== Proteins co-immunoprecipitated with V5-tagged BRG1 from human SW-13 adrenal carcinoma cells ==

BRG1 (SMARCA4) is one of the two alternative ATPase subunits of the SWI/SNF (BAF) chromatin-remodeling complex. SW-13 is a human adrenal cortex carcinoma line that normally lacks BRG1 and its paralog BRM. Here a doxycycline-inducible, V5-tagged full-length BRG1 was expressed from a stably integrated transposon in a selected clone. The cells were crosslinked with formaldehyde and extracted in high salt, and the extract was immunoprecipitated with an anti-V5 antibody; the comparison is against a control IgG pull-down from the same cells.

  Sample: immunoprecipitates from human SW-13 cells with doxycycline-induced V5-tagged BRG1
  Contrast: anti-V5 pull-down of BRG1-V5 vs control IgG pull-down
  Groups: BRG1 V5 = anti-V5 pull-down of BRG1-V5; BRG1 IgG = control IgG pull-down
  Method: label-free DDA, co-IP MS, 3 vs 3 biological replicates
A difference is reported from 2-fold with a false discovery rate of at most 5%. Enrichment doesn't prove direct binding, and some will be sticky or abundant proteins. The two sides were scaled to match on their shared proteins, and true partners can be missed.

Of 326 proteins compared, 6 were enriched.

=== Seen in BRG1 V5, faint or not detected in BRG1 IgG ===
SMARCA4 (SWI/SNF-related matrix-associated actin-dependent regulator of chromatin subfamily A member 4) [P51532]: 3/3 replicates; ARID1A (AT-rich interactive domain-containing protein 1A) [O14497]: 3/3 replicates; SMARCD1 (SWI/SNF-related matrix-associated actin-dependent regulator of chromatin subfamily D member 1) [Q96GM5]: 3/3 replicates; ACTL6A (Actin-like protein 6A) [O96019]: 3/3 replicates; SMARCE1 (SWI/SNF-related matrix-associated actin-dependent regulator of chromatin subfamily E member 1) [Q969G3]: 3/3 replicates; DPF2 (Zinc finger protein ubi-d4) [Q92785]: 3/3 replicates.

Almost all of the proteins recovered only with the V5 antibody are core or accessory BAF subunits: ARID1A (BAF250a), SMARCD1 (BAF60a), the actin-related protein ACTL6A (BAF53a), SMARCE1 (BAF57) and DPF2 (BAF45d), together with the BRG1 bait itself. Because the cells were crosslinked before lysis, some co-purifying proteins may be indirect rather than direct partners of BRG1.